== smad5 Mothers against decapentaplegic homolog 5, Danio rerio ==

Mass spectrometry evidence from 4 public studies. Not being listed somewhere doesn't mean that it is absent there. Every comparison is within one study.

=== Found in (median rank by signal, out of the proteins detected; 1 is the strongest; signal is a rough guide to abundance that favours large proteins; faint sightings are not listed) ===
- embryo — #2600 of 5700 (2 studies, 2100 to 3000)
- PAC2 cells — #3200 of 6400 (1 study)
- larval trunk — #4300 of 6800 (1 study)